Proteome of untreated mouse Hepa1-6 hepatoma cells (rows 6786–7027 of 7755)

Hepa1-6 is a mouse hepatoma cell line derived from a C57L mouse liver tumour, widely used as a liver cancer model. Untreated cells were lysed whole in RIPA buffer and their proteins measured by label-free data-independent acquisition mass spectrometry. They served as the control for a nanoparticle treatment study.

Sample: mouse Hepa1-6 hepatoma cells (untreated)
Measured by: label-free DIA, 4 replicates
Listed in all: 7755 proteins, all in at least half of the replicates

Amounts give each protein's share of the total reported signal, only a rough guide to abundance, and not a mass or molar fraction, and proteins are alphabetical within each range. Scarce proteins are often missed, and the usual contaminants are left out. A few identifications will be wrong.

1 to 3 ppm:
Gene	Protein id
Aamdc	Q8R0P4
Abhd17a	Q99JW1
Adat2	Q6P6J0
Adck1	Q9D0L4
Adipor1	Q91VH1
Ago1	Q8CJG1
Alg6	Q3TAE8
Ap5m1	Q8BJ63
Aph1a	Q8BVF7
Arl15	Q8BGR6
Arsa	P50428
B3gat3	P58158
Bcl9	Q9D219
Brms1	Q99N20
Camsap3	Q80VC9
Ccdc88a	Q5SNZ0
Cdk10	Q3UMM4
Cdk5rap2	Q8K389
Cenatac	Q4VA36
Chpf	Q6IQX7
Clasrp	Q8CFC7
Coprs	Q9CQ13
Cpeb2	Q812E0
Ctnnbip1	Q9JJN6
D3Ertd751e	Q8BGN2
Dgat1	Q9Z2A7
Dmac2	Q9D7K5
Dnajb5	O89114
Dnajc16	Q80TN4
Dsc2	P55292
Dtl	Q3TLR7
Dvl3	Q61062
E2f8	Q58FA4
Eri3	Q8C460
Esco1	Q69Z69
Etv4	P28322
Exd2	Q8VEG4
Fas	P25446
Fastkd1	Q6DI86
Fchsd1	Q6PFY1
Filip1l	Q6P6L0
Fktn	Q8R507
Gas2l1	Q8JZP9
Gata4	Q08369
Gpr108	Q91WD0
Gskip	Q8BGR8
Gstm4	Q8R5I6
H2-T23	P06339
Hmg20b	Q9Z104
Hps3	Q91VB4
Hunk	O88866
Iftap	Q9CQI4
Il17ra	Q60943
Itfg2	Q91WI7
Itpkc	Q7TS72
Klhdc10	Q6PAR0
Lacc1	Q8BZT9
Lbp	Q61805
Lin9	Q8C735
Lrif1	Q8CDD9
Mab21l4	Q8CEZ4
Mblac1	Q8BWY4
Mfn2	Q80U63
Mfsd14a	P70187
Mon1b	Q8BMQ8
Msantd2	Q6NZR2
Msl1	Q6PDM1
Mtatp6	P00848
Mtm1	Q9Z2C5
Mxra8	Q9DBV4
Nabp1	Q8BGW5
Nadsyn1	Q711T7
Nfatc3	P97305
Nfia	Q02780
Notum	Q8R116
Nptx1	Q62443
Pam	P97467
Pheta1	Q8BH49
Phf20l1	Q8CCJ9
Phkb	Q7TSH2
Phyh	O35386
Pid1	Q3UBG2
Pinx1	Q9CZX5
Pja1	O55176
Plb1	Q3TTY0
Plek2	Q9WV52
Ppp1r35	Q9D8C8
Ptpn4	Q9WU22
Pts	Q9R1Z7
Q3UUX7	Q3UUX7
Rab2b	P59279
Rab3b	Q9CZT8
Rnaseh1	O70338
Rnd1	Q8BLR7
Rnf24	Q8BGI1
Rreb1	Q3UH06
Sdhaf3	Q8BQU3
Serpina3g	Q5I2A0
Shroom4	Q1W617
Ska2	Q9CR46
Slbp	P97440
Slc35b3	Q922Q5
Slc6a9	P28571
Snx10	Q9CWT3
Snx13	Q6PHS6
Sorl1	O88307
Tamalin	Q9JJA9
Tcf12	Q61286
Tcn2	O88968
Tdrp	Q8C5P7
Tfe3	Q64092
Thap4	Q6P3Z3
Timp3	P39876
Tlcd1	Q99JT6
Tmem143	Q8VD26
Tmem62	Q8BXJ9
Tmem67	Q8BR76
Tmem87b	Q8BKU8
Tnrc6c	Q3UHC0
Tob2	Q9JM55
Tprg1l	Q9DBS2
Tprn	A2AI08
Tpst1	O70281
Trappc6a	Q78XR0
Trim21	Q62191
Tubgcp5	Q8BKN5
Tyw3	Q8BSA9
Usp1	Q8BJQ2
Wasf1	Q8R5H6
Wbp1l	Q8BGW2
Wdr24	Q8CFJ9
Wdr47	Q8CGF6
Xpa	Q64267
Yipf1	Q91VU1
Zeb1	Q64318
Znf24	Q91VN1
Znf48	Q3US17
Zscan21	Q07231

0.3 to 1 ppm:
Gene name	Accession
Acd	Q5EE38
Alg3	Q8K2A8
Ap1g2	O88512
Ap4e1	Q80V94
Apc	Q61315
Apex2	Q68G58
Atf2	P16951
Atpsckmt	Q9D1Z3
B1ARW8	B1ARW8
Bace1	P56818
Bahd1	Q497V6
Bmp5	P49003
Cabp1	Q9JLK7
Cenpl	Q3U3S3
Cep131	Q62036
Cep152	A2AUM9
Chd7	A2AJK6
Cln8	Q9QUK3
Clspn	Q80YR7
Col7a1	Q63870
Copz2	Q9JHH9
Coq10b	Q3THF9
Cpt1c	Q8BGD5
Crtc1	Q68ED7
Cwf19l2	Q8BG79
Ddb2	Q99J79
Depdc5	P61460
Dtna	Q9D2N4
Dtx3l	Q3UIR3
Eeig2	Q8BQS4
Fam117b	Q3U3E2
Fbxo28	Q8BIG4
Fgfbp1	O70514
Fhdc1	Q3ULZ2
Fry	E9Q8I9
Fzd5	Q9EQD0
Gatad1	Q920S3
Gpatch2	Q7TQC7
Gramd1a	Q8VEF1
Gramd2b	Q6PEM6
Gulo	P58710
Ice2	Q3UZ18
Il10rb	Q61190
Irf5	P56477
Kdm5b	Q80Y84
Kdm6b	Q5NCY0
Kiaa1549	Q68FD9
Kiaa1671	Q8BRV5
Kif26b	Q7TNC6
Klhl12	Q8BZM0
Klhl21	Q3U410
Ksr1	Q61097
Lcp1	Q61233
Lix1l	Q8BQ89
Malsu1	Q9CWV0
Map3k11	Q80XI6
Mettl23	A2AA28
mt-Nd2	P03893
Mtmr4	Q91XS1
Ncoa6	Q9JL19
Nek4	Q9Z1J2
Nmnat1	Q9EPA7
Osgin1	Q8VC10
Pcmtd1	P59913
Phlpp2	Q8BXA7
Pigl	Q5SX19
Plekhm1	Q7TSI1
Plxna2	P70207
Prag1	Q571I4
Psd3	Q2PFD7
R3hdm4	Q4VBF2
Rest	Q8VIG1
Rnf138	Q9CQE0
Rnf19b	A2A7Q9
Rusf1	Q91W34
Sema4c	Q64151
Slc12a6	Q924N4
Slc19a1	P41438
Slc20a1	Q61609
Slc22a23	Q3UHH2
Slc25a39	Q9D8K8
Slc25a46	Q9CQS4
Slc35c1	Q8BLX4
Slc39a11	Q8BWY7
Smad7	O35253
Srebf1	Q9WTN3
St3gal2	Q11204
Stx3	Q64704
Tepsin	Q3U3N6
Terf1	P70371
Tmem38b	Q9DAV9
Tmtc4	Q8BG19
Trib1	Q8K4K4
Tspan14	Q8QZY6
Ttc14	Q9CSP9
Txnl4b	Q8BUH1
Ubtd2	Q6PGH0
Ulk3	Q3U3Q1
Wwc1	Q5SXA9
Yeats2	Q3TUF7
Zc3h13	E9Q784
Znf131	Q8K3J5
Znf146	Q8BQN6
Znf574	Q8BY46